**At1g72910 – Disease resistance protein, putative, Arabidopsis thaliana**

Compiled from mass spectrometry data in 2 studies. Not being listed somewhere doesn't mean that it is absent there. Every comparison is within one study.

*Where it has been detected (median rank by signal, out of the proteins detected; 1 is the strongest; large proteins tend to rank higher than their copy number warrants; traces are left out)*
• leaf; rank 2500 of 4300 (1 study)

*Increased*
• nitrogen starvation vs control with nitrogen, in atg7 knockout, in Arabidopsis thaliana plants: 15-fold (n=4)
• nitrogen starvation vs control with nitrogen, in atg8 nine-gene mutant, in Arabidopsis thaliana plants: 17-fold (n=4)